**LOC100305530 Small nuclear ribonucleoprotein G, Glycine max [C6SVH9]**

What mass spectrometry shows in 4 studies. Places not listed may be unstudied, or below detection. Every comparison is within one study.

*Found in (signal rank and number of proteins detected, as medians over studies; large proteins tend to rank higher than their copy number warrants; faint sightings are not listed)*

leaf	rank 580 of 7200 (1 study)
alternative protein food	rank 1200 of 4300 (1 study)
radicle	rank 1300 of 3100 (1 study)
root	rank 2800 of 5500 (1 study)